Title: Chlamydomonas reinhardtii CHLRE_02g084750v5 (RRM domain-containing protein)

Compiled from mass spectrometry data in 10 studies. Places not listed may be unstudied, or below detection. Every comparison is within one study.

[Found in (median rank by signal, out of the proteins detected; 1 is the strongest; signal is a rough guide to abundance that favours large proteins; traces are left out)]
- cultured cells — #1700 of 3000 (9 studies, middle half 1300 to 1900)

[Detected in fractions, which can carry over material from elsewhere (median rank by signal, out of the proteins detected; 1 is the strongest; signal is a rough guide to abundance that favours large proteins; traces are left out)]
- cultured cells, nucleus — #34 of 460 (1 study)

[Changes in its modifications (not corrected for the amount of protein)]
- T753 phosphorylation (CHLRE_02g084750v5): Chlamydomonas reinhardtii cells | PetD ΔN vs wild type | 2.4-fold lower (n=4)
- T755 phosphorylation (CHLRE_02g084750v5): Chlamydomonas reinhardtii cells | PetD ΔN vs wild type | 2.6-fold lower (n=4)